MLLT1 super elongation complex subunit (MLLT1), Gallus gallus

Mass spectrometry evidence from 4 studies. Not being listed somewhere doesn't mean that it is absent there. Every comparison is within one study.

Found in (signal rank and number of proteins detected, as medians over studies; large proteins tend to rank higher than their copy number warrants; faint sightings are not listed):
* bursa of Fabricius (Gallus gallus with Reticuloendotheliosis virus): rank 2100 of 5600 (1 study)
* DT40 cells: rank 4000 of 6100 (1 study)

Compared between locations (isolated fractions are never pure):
* Gallus gallus embryo cells; migrasomes (collagen) vs cell body: 1.7x lower (n=3)
* Gallus gallus embryo cells; migrasomes (trypsin) vs cell body: 1.7x lower (n=2)

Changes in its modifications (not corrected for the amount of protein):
* S353+S355 phosphorylation (F1NLL5): chicken embryos (blastoderm); cold storage at 16 °C for 1 day vs fresh: 1.5x lower (n=3)
* S353+S355 phosphorylation (F1NLL5): chicken embryos (blastoderm); 4 h incubation at 37.8 °C vs diapause: 1.8x higher (n=3)
* S355 phosphorylation (F1NLL5): chicken embryos (blastoderm); 4 h incubation at 37.8 °C vs diapause: 1.7x higher (n=3)